# Vitis vinifera Mitochondrial import receptor subunit TOM40-1 (VIT_03s0097g00590)

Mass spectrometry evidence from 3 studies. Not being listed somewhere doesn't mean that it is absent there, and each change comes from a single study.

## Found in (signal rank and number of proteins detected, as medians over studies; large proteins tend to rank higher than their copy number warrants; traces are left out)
• berry mesocarp; no. 360 of 1400 (1 study)
• berry skin (Vitis vinifera with Vitis labrusca); no. 360 of 820 (1 study)
• berry skin; no. 400 of 1000 (1 study)
• berry skin (Vitis vinifera with Vitis berlandieri with Vitis riparia); no. 470 of 1000 (1 study)
• leaf petiole (Vitis vinifera with Grapevine red blotch virus); no. 1400 of 4000 (1 study)
• leaf petiole; no. 2600 of 3900 (1 study)

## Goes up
• leaf petioles of field-grown Gamay grapevines; Grapevine red blotch virus infection vs non-infected: 3x (n=3)

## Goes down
• berry mesocarp of Niagara Rosada grapevine; veraison vs pre-veraison: 1.8x (n=3)
• berry mesocarp of Niagara Rosada grapevine; post-veraison vs pre-veraison: 2.8x (n=3)